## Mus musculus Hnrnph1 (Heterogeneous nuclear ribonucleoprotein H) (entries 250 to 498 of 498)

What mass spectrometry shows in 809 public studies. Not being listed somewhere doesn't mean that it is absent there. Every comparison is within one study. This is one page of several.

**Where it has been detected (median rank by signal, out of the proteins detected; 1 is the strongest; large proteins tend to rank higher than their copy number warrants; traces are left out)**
• caudate putamen — #470 of 1500 (1 study)
• Hoxb8-FL cells — #630 of 2600 (1 study)
• brain endothelial cells — #700 of 3100 (7 studies, 120 to 1200)
• bone marrow-derived dendritic cells (Mus musculus with Murine coronavirus) — #640 of 2600 (1 study)
• right atrium — #950 of 5500 (2 studies, 740 to 1200)
• left ventricle — #900 of 4800 (5 studies, 330 to 1400)
• glomeruli — #1300 of 9700 (1 study)
• medial prefrontal cortex — #650 of 2400 (1 study)
• spinal cord neural stem cells — #970 of 5400 (1 study)
• cerebral cortex — #920 of 4800 (12 studies, middle half 360 to 1300)
• left atrium — #980 of 5300 (2 studies, 740 to 1200)
• C2C12 myotubes — #850 of 3700 (4 studies, 440 to 1900)
• 1-cell embryo — #700 of 2500 (1 study)
• heart — #840 of 3600 (31 studies, middle half 640 to 1000)
• lymph node fibroblastic reticular cells — #740 of 2800 (1 study)
• spermatogonia — #1100 of 5900 (2 studies, 120 to 2100)
• aortic root — #720 of 2400 (1 study)
• bone marrow neutrophils — #900 of 3700 (4 studies, 94 to 1900)
• soleus muscle — #900 of 3800 (4 studies, 820 to 2100)
• NSC-34 cells — #1200 of 6300 (1 study)
• olfactory bulb — #900 of 3600 (3 studies, 820 to 1400)
• periodontal ligament — #340 of 500 (1 study)
• 4-cell embryo — #910 of 3600 (2 studies, 830 to 1000)
• striatum — #1100 of 5100 (9 studies, middle half 530 to 1500)
• liver — #1100 of 4800 (78 studies, middle half 760 to 1700)
• heart infarct border zone — #880 of 2900 (1 study)
• quadriceps muscle — #1100 of 4700 (2 studies, 860 to 1400)
• right ventricle — #1100 of 4800 (4 studies, 320 to 1300)
• aortic arch — #730 of 1900 (2 studies, 480 to 980)
• 2-cell embryo — #780 of 2200 (1 study)
• ventral tegmental area — #960 of 3200 (1 study)
• B16-F10 cells — #1500 of 7400 (1 study)
• tibialis anterior muscle — #760 of 1900 (4 studies, 530 to 1600)
• bone marrow-derived macrophages — #1000 of 3600 (13 studies, middle half 500 to 1300)
• naive CD4+ T cells — #1000 of 3500 (4 studies, 360 to 1800)
• prefrontal cortex — #1300 of 5600 (4 studies, 780 to 2200)
• rectus femoris muscle — #920 of 2700 (1 study)
• peripheral nerve — #960 of 2900 (1 study)
• reticulocytes — #800 of 2000 (1 study)
• mini-oocytes — #1400 of 6000 (1 study)
• frontal cortex — #1200 of 4200 (3 studies, 560 to 1900)
• oocytes — #820 of 2000 (7 studies, 490 to 1300)
• colon epithelial cells — #1400 of 5800 (4 studies, 560 to 2700)
• hepatocytes — #1500 of 6600 (3 studies, 300 to 4900)
• skeletal muscle — #1100 of 3600 (11 studies, middle half 760 to 1300)
• brainstem — #1300 of 5000 (2 studies, 190 to 2500)
• preosteoclasts — #1400 of 5600 (1 study)
• thalamus — #1400 of 5200 (2 studies, 450 to 2300)
• blood plasma — #770 of 1600 (2 studies, 350 to 1200)
• epididymal white adipose tissue — #1300 of 4800 (3 studies, 1000 to 2600)
• midbrain — #1400 of 5100 (1 study)
• type II pneumocytes — #790 of 1600 (1 study)
• flexor digitorum brevis muscle — #800 of 1700 (1 study)
• ear dermis — #920 of 2000 (1 study)
• gastrocnemius muscle — #1100 of 2700 (5 studies, 800 to 1200)
• cardiomyocytes — #1300 of 3900 (2 studies, 720 to 1900)
• lung neutrophils — #1400 of 4200 (1 study)
• full-grown oocytes — #1200 of 3200 (2 studies, 690 to 1700)
• extensor digitorum longus muscle — #860 of 1600 (1 study)
• tendon — #1200 of 3000 (2 studies, 1100 to 1200)
• heart left ventricle — #1300 of 3500 (6 studies, 1000 to 2900)
• cecal submucosal edema — #980 of 2100 (1 study)
• synovial fluid — #950 of 2000 (1 study)
• lacrimal gland — #840 of 1500 (1 study)
• muscle-tendon junction — #1300 of 3400 (1 study)
• liver sinusoidal endothelial cells — #1800 of 6500 (1 study)
• gastric epithelial cells — #1500 of 4400 (1 study)
• triceps brachii muscle — #1100 of 2000 (1 study)
• superior mesenteric artery — #1200 of 2400 (1 study)
• lens fiber cells — #1100 of 2300 (1 study)
• sperm — #1600 of 4600 (2 studies, 1100 to 2200)
• activated CD4+ T cells — #1700 of 4600 (2 studies, 1100 to 2200)
• cerebrospinal fluid — #1200 of 2200 (1 study)
• muscle — #1500 of 3500 (2 studies, 860 to 2100)
• monocytic MDSCs — #1100 of 1900 (1 study)
• alveolar type 2 cells — #1600 of 3700 (1 study)
• cortical astrocytes — #1600 of 3900 (2 studies, 760 to 2500)
• corpus callosum — #1900 of 5100 (2 studies, 1700 to 2100)
• motor cortex — #1200 of 2100 (1 study)
• lens — #1500 of 3100 (2 studies, 1200 to 1800)
• alveolar macrophages — #1800 of 4000 (1 study)
• saliva — #1500 of 2700 (1 study)
• diaphragm — #2400 of 6100 (1 study)
• Purkinje cells — #1600 of 2600 (1 study)
• N9 microglia — #2800 of 6300 (1 study)
• colon epithelium (Mus musculus with Citrobacter rodentium) — #3100 of 6300 (1 study)
• MH22a cells — #3200 of 6300 (1 study)
• adipose tissue — #3200 of 6500 (1 study)
• kidney tubules — #3200 of 6100 (2 studies, 2600 to 3700)

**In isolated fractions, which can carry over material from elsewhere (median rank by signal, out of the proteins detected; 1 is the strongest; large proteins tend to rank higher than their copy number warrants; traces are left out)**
• C2C12 cells, nucleus — #26 of 5800 (1 study)
• pachytene/diplotene/diakinesis spermatocytes, chromatin — #19 of 2000 (1 study)
• iKras PDAC cells, RNA-bound proteins (OOPS interface) — #23 of 2200 (1 study)
• early differentiated embryonic stem cells, chromatin — #32 of 4200 (1 study)
• leptotene/zygotene spermatocytes, chromatin — #30 of 1700 (1 study)
• pancreas, soluble fraction — #56 of 4000 (1 study)
• epiblast stem cells, chromatin — #58 of 4000 (1 study)
• kidney, nuclear extract — #79 of 7200 (1 study)
• pluripotent stem cells, chromatin — #85 of 5600 (1 study)
• lung, nuclear extract — #100 of 7400 (1 study)
• liver, nuclear extract — #95 of 6500 (1 study)
• Neuro-2a cells, insoluble fraction — #35 of 800 (1 study)
• liver, extracellular matrix — #72 of 2800 (1 study)
• RAW264.7 cells, phagosomes — #77 of 2800 (1 study)
• embryonic stem cells, nuclear extract — #88 of 3200 (2 studies, 41 to 130)
• bone marrow, membranes — #150 of 8500 (1 study)
• retina, membranes — #120 of 4200 (1 study)
• induced regulatory T cells, cell surface — #87 of 2400 (1 study)
• embryonic stem cells, chromatin — #120 of 3400 (6 studies, 54 to 250)
• brain, nucleus — #120 of 3100 (1 study)
• dental epithelium, nucleus — #110 of 2000 (1 study)
• embryonic stem cells, nucleus — #160 of 4200 (3 studies, 83 to 290)
• small intestinal epithelial cells, membranes — #200 of 6400 (1 study)
• C2C12 cells, cytoplasm — #230 of 6900 (1 study)
• mesothelial cells, membranes — #210 of 6000 (1 study)
• liver, nucleus — #150 of 2800 (1 study)
• J774 macrophages, light membranes — #180 of 3100 (1 study)
• bone marrow, cytoplasm — #330 of 7300 (1 study)
• embryonic fibroblasts, chromatin gradient fraction 5 — #96 of 570 (1 study)
• embryonic stem cells, cytosol — #240 of 3300 (1 study)
• small intestinal epithelial cells, cytosol — #340 of 4900 (1 study)
• cortical cultures, culture medium (Mus musculus with Human alphaherpesvirus 1) — #280 of 2600 (1 study)
• dental epithelium, cytoplasm — #160 of 790 (1 study)
• embryonic fibroblasts, chromatin gradient fraction 4 — #250 of 1900 (1 study)
• retina outer nuclear layer, outer nuclear layer — #330 of 3200 (1 study)
• brain, RNA-bound proteins (XRNAX) — #160 of 670 (1 study)
• primary hepatocytes, culture medium — #340 of 2900 (1 study)
• cortical cultures, culture medium — #320 of 2500 (1 study)
• forebrain excitatory neurons, nucleus — #300 of 2100 (1 study)
• bone marrow-derived dendritic cells, phagosomes — #310 of 2300 (1 study)
• spinal cord, insoluble fraction — #410 of 3800 (1 study)
• MIN6 cells, culture medium — #220 of 1100 (1 study)
• astrocytes, culture medium — #400 of 3400 (1 study)
• stem cells, chromatin — #460 of 4300 (1 study)
• cortical neuron soma, soma — #540 of 5800 (1 study)
• bone marrow neutrophils, neutrophil extracellular traps — #480 of 4600 (1 study)
• embryonic fibroblasts, chromatin gradient fraction 2 — #320 of 1900 (1 study)
• brain, pericentric heterochromatin — #380 of 2800 (1 study)
• cerebral cortex, cytosol — #650 of 8200 (1 study)
• frontal cortex, synaptosomes — #400 of 3000 (1 study)
• embryonic fibroblasts, chromatin gradient fraction 3 — #240 of 990 (1 study)
• embryonic stem cells, mitotic chromosomes — #470 of 3100 (1 study)
• GT1-7 cells, light organelle pellet — #510 of 3500 (1 study)
• liver, pericentric heterochromatin — #400 of 2100 (1 study)
• hepatocytes, culture medium — #320 of 1400 (1 study)
• prostate dorsolateral lobe, extracellular matrix — #320 of 1200 (1 study)
• brain microvessels, microvascular fragments — #880 of 9100 (1 study)
• hippocampus, cytosol — #830 of 7800 (1 study)
• kidney, extracted fraction — #450 of 2300 (1 study)
• B16-F10 cells, protein aggregates — #350 of 1400 (1 study)
• bone marrow neutrophils, neutrophil extracellular traps (Mus musculus with SFTS virus) — #630 of 4200 (1 study)
• tail tendon, high salt/SDS extract — #330 of 1100 (1 study)
• neocortex, polysomes — #440 of 2000 (1 study)
• iKras PDAC cells, OOPS organic phase — #510 of 2600 (1 study)
• tail tendon, soluble fraction — #500 of 2600 (1 study)
• MC38 cells, culture medium — #420 of 1800 (1 study)
• pancreatic cancer cells, culture medium — #590 of 2800 (1 study)
• cerebellum, synaptic membranes — #640 of 3000 (1 study)
• inferior colliculus, synaptosome-enriched P2 fraction — #800 of 4700 (1 study)
• SCLC cells, extracellular vesicles — #580 of 2300 (1 study)
• mesothelial cells, cytosol — #800 of 4200 (1 study)
• bone marrow-derived macrophages, phagosomes — #570 of 2100 (1 study)
• hepatic stellate cells, membranes — #780 of 3900 (1 study)
• T-cell blasts, exosomes — #760 of 3500 (1 study)
• cancer-associated fibroblasts, culture medium — #770 of 3400 (1 study)
• heart, membranes — #930 of 4900 (1 study)
• liver, cytoplasm — #1100 of 6600 (1 study)
• embryonic fibroblasts, membranes — #830 of 3700 (1 study)
• T-cell blasts, T-cell immunological synaptosomes — #800 of 3300 (1 study)
• heart, decellularized extracellular matrix — #740 of 2600 (1 study)
• brain endothelial cells, extracellular vesicles — #1100 of 4900 (1 study)
• prefrontal cortex, synaptic membranes — #920 of 3100 (1 study)
• heart left ventricle, soluble fraction — #1000 of 3800 (1 study)
• cerebral cortex, synaptosomes — #1600 of 8100 (1 study)
• hippocampus, synaptosomes — #1600 of 8100 (1 study)
• brain and spinal cord, myelin — #1200 of 4400 (1 study)
• striatum, synaptosomes — #1900 of 7800 (1 study)
• cerebral cortex, synaptoneurosomes — #2300 of 8600 (1 study)

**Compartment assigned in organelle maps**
• nucleus — liver, RAW264.7 cells
• nucleus, non-chromatin — E14TG2a cells

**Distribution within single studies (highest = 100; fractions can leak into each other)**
• blastocyst 100, morula 25, 8-cell embryo 13, 4-cell embryo 12
• brain 100, kidney 77, liver 45
• intestinal crypt (Paneth cell-enriched) 100, intestinal smooth muscle 43, intestinal villus 37
• thymus 100, spleen 78, lung 33, kidney 12
• blastocyst 100, morula 42, 8-cell embryo 36, MII oocytes 24, down to late 2-cell embryo 22
• brain nucleus 100, liver nucleus 69, brain pericentric heterochromatin 21, liver pericentric heterochromatin 21
• microglia 100, cultured microglia 27, BV-2 cells 22
• fractions of neural stem cells: nucleus 100, cytosol 31, whole 31
• cerebellum 100, olfactory bulb 85, septum 62, frontal cortex 59, down to striatum 46
• rod photoreceptors 100, cone photoreceptors 71, retina 31
• fractions of 4T1 cells: large extracellular vesicles 100, small extracellular vesicles 80, blebbisomes 49, 2800 g pellet 45, down to motile vesicles 15

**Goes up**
• low-quality vs standard-quality feeder layer, medium at 6 h [conditioned medium of lethally irradiated mouse 3T3-J2 fibroblast feeder cells]: 2.4× (n=3)
• 8-cell embryo vs 4-cell embryo [mouse oocytes and preimplantation embryos]: 1.6× (n=3)
• blastocyst vs full-grown oocyte [blastocysts from C57BL/6J female x PWK/PhJ male mice, cultured in vitro from 8-cell embryos vs full-grown oocytes of C57BL/6J female mice]: 5.3× (n=2)
• neonatal vs normal-hearing adult [cochleae of male BALB/c mice vs cochleae of adult male BALB/c mice]: 2× (n=3)
• DSS colitis day 10 vs healthy [decellularized extracellular matrix of colon from mice]: 1.5× (n=5)
• serum/LIF steady state vs 2iL ground state [mouse E14Tg2a embryonic stem cells]: 1.7× (n=3)
• 120 h vs 0 h [mouse embryonic stem cell-derived gastruloids]: 1.6× (n=3)
• unilateral ureteral obstruction vs sham operation [kidney of adult mice]: 2.1× (n=5)
• MYC-driven hepatocellular carcinoma (MYC on) vs normal liver (MYC off) [liver of LAP-tTA/tetO-MYC mice]: 2.1× (n=9)
• IL-4 and IL-33 vs untreated [cultured primary mouse mast cells]: 1.7× (n=4)
• 4F mini-oocytes (day 21) vs in vivo fully grown oocytes [oocyte-like cells (mini-oocytes) induced in culture from mouse embryonic stem cells vs fully grown oocytes collected from ovaries of mice]: 1.6× (n=3)
• Pkp2 conditional knockout vs control [right ventricle of mice]: 1.3× (n=5)
• activated (CD11a-positive) vs control (CD11a-negative) CD4+ T cells, in P2rx7 knockout mice [flow-sorted splenic CD4+ T cells from Plasmodium chabaudi-infected mice at day 6 of infection]: 1.6× (n=3)
• smooth muscle-specific LRP1 knockout vs wild type [superior mesenteric artery of 14-week-old mice]: 1.6× (n=4)

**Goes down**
• M1 polarisation vs M0, wild-type macrophages [conditioned medium (secretome) of cultured wild-type mouse bone marrow-derived macrophages]: 1.5× (n=4)
• 4 weeks vs 1 week of age [brain of C57BL/6J mice]: 1.8× (n=9)
• wild-type C. rodentium-attached cells (6 dpi) vs uninfected [EpCAM+ colonic epithelial cells sorted from distal colon of C57BL/6 mice]: 1.7× (n=3)
• CRM12 C. rodentium-attached cells (6 dpi) vs uninfected [EpCAM+ colonic epithelial cells sorted from distal colon of C57BL/6 mice]: 1.9× (n=3)
• C. rodentium-attached vs non-attached cells, CRM12 infection at 6 dpi [EpCAM+ colonic epithelial cells sorted from distal colon of C57BL/6 mice]: 1.4× (n=3)
• day 4 neutrophils vs day 0 progenitors, control cells [neutrophils differentiated from mouse Hoxb8 cells for 4 days vs mouse Hoxb8 cell-derived progenitors, before differentiation]: 1.5× (n=3)
• 4 weeks vs 1 week of age [kidney of C57BL/6J mice]: 2.2× (n=10)
• Slc33a1 knockout with empty vector vs Slc33a1 cDNA add-back [Slc33a1 knockout KPK mouse lung cancer cells]: 1.4× (n=3)
• postnatal day 10 vs day 5 [oocytes isolated from mouse ovaries]: 1.8× (n=6)
• postnatal day 15 vs day 10 [oocytes isolated from mouse ovaries]: 2.7× (n=6)
• beta-cell Vps41 knockout vs floxed control [pancreatic islets of female mice]: 1.5× (n=3)
• beta-cell Atg7 knockout vs littermate control [islets of Langerhans from young adult mice]: 1.3× (n=3)

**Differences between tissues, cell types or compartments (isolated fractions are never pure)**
• MoVes vs small EVs [extracellular vesicles from mouse 4T1 breast cancer cells]: 4.9× lower (n=3)
• MoVes vs large EVs [extracellular vesicles from mouse 4T1 breast cancer cells]: 7.9× lower (n=3)
• isolated brain endothelial cells vs full brain tissue [Mus musculus]: 2.2× higher (n=4)
• cerebellum vs hippocampus, males [Mus musculus synaptic membranes]: 1.6× higher (n=4)
• cerebellum vs frontal cortex [Mus musculus]: 1.7× higher (n=8)
• GFP-positive interneurons vs GFP-negative cells, both from sham mice [Mus musculus]: 1.7× higher (n=6)
• GFP-positive interneurons vs GFP-negative cells, both sham [Mus musculus]: 1.6× higher (n=6)
• dentate gyrus granule cells vs CA pyramidal cells [Mus musculus]: 2× higher (n=2)
• nuclear extract vs cytosolic fraction [fractions of E14 mouse embryonic stem cells]: 2.7× higher (n=2)
• heart vs skeletal muscle [Mus musculus]: 1.8× higher (n=4)
• crypt region (Paneth cell-enriched) vs villi [laser-capture microdissected regions of mouse small intestine]: 2.3× higher (n=3)
• crypt region (Paneth cell-enriched) vs smooth muscle [laser-capture microdissected regions of mouse small intestine]: 2.2× higher (n=3)
• kidney vs brain [Mus musculus]: 1.3× lower (n=2)
• kidney vs brain [Mus musculus]: 1.5× lower (n=2)
• abscess vs cortex, 4 days post infection [Mus musculus]: 2.2× higher (n=3)
• liver vs brain [Mus musculus]: 2.2× lower (n=2)
• liver vs brain [Mus musculus]: 1.6× lower (n=2)
• lung vs kidney [Mus musculus]: 2.4× higher (n=3)
• nucleus vs whole cell input [mouse neural stem cells]: 3.3× higher (n=4)
• nucleus vs cytosol [mouse neural stem cells]: 3.1× higher (n=4)
• outer nuclear layer vs photoreceptor segments, in control mice [Mus musculus]: 3.9× higher (n=6)
• TIS vs parental cell lysate [Mus musculus T-cell blasts]: 8× lower (n=3)
• exosomes vs parental cell lysate [Mus musculus T-cell blasts]: 5.6× lower (n=3)
• TIS vs parental cell lysate [Mus musculus T-cell blasts]: 2.9× lower (n=3)
• exosomes vs parental cell lysate [Mus musculus T-cell blasts]: 3.8× lower (n=3)

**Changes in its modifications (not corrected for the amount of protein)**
• S104 phosphorylation (O35737): pilocarpine-induced status epilepticus vs mock treatment, both 4 h after, diazepam given to both [hippocampus of adult male C57BL/6N mice]: 1.9× higher (n=4)
• S104 phosphorylation (O35737): pilocarpine-induced status epilepticus vs mock treatment, both 24 h after, diazepam given to both [hippocampus of adult male C57BL/6N mice]: 1.5× higher (n=4)
• S104 phosphorylation (O35737): Fgfr2 lacking exon 18 overexpression vs GFP [mouse NMuMG mammary epithelial cells stably expressing the indicated construct]: 1.5× higher (n=4)
• S221 phosphorylation (O35737): 450 mOsm/l medium vs 350 mOsm/l control, both at 37 °C [quiescent primary lung fibroblasts from mice, grown to confluence in culture]: 1.7× higher (n=2)
• S221 phosphorylation (O35737): 32 °C vs 37 °C, both in 350 mOsm/l medium [quiescent primary lung fibroblasts from mice, grown to confluence in culture]: 2.9× lower (n=2)
• S23 phosphorylation (O35737): 450 mOsm/l medium vs 350 mOsm/l control, both at 37 °C [quiescent primary lung fibroblasts from mice, grown to confluence in culture]: 1.5× lower (n=2)
• S63 phosphorylation (O35737): pilocarpine-induced status epilepticus vs mock treatment, both 24 h after, diazepam given to both [hippocampus of adult male C57BL/6N mice]: 1.3× higher (n=4)
• T100 phosphorylation (O35737): insulin stimulation vs no insulin, both untreated [3T3-L1 adipocytes differentiated in culture from fibroblasts]: 2.5× lower (n=4)